HAS3 (Hyaluronan synthase 3) in Homo sapiens

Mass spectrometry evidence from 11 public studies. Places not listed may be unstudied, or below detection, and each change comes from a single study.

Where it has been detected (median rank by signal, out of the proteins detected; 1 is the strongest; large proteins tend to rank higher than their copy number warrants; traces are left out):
- PC-3 cells: rank 2700 of 7200 (4 studies, 130 to 3600)
- germinal vesicle oocytes: rank 3100 of 6000 (1 study)

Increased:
- 500 nM brequinar (7 days) vs DMSO — human PaTu-8902 pancreatic cancer cells — 1.3× (n=3)

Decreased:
- term vs second trimester gestation — extracellular vesicles isolated from human amniotic fluid — 3.3× (n=6)
- STBD1 siRNA knockdown vs control siRNA — human clear cell renal cell carcinoma (ccRCC) cell line cells — 1.9× (n=3)
- Ngn2-induced neurons (18 days) vs hiPSCs — human hiPSC-derived Ngn2-induced neurons vs human hiPSCs — 19× (n=2)
- day 7 of neuronal induction vs undifferentiated iPSCs — human iPSC-derived cells carrying doxycycline-inducible NGN2, cultured feeder-free — quantified only in iPSC (n=3)
- day 14 of neuronal induction vs undifferentiated iPSCs — human iPSC-derived cells carrying doxycycline-inducible NGN2, cultured feeder-free — quantified only in iPSC (n=3)
- compound T (48 h) vs DMSO — human PC3 cells — 4.4× (n=3)
- β-boswellic acid (50 µM, 48 h) vs untreated — human PC-3 prostate cancer cells — 5.2× (n=3)